== A0A4X1W843 LDL receptor related protein 1, Sus scrofa ==

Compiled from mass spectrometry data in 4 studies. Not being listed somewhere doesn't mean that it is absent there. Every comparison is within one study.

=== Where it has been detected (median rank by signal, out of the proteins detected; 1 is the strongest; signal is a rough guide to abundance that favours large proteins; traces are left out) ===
* cerebrospinal fluid | no. 490 of 740 (1 study)
* fermented sausage (Sus scrofa with Lactococcus lactis) | no. 1000 of 1900 (1 study)
* cerebral cortex | no. 2300 of 4600 (1 study)
* granulosa cells | no. 2000 of 3100 (1 study)
* anterior pituitary cells | no. 3200 of 6400 (1 study)
* caudate nucleus | no. 3000 of 5100 (1 study)